**Rattus norvegicus Fam78a Family with sequence similarity 78, member A [D3ZW92]**

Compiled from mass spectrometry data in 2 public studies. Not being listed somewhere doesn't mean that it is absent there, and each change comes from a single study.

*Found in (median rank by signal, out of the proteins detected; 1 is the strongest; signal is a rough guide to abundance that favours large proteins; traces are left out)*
* testis	no. 2100 of 5600 (1 study)
* spermatids	no. 2300 of 4200 (1 study)
* spermatocytes	no. 3000 of 4300 (1 study)

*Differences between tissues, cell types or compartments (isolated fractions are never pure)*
* testis vs kidney — Rattus norvegicus — quantified only in testis (n=4)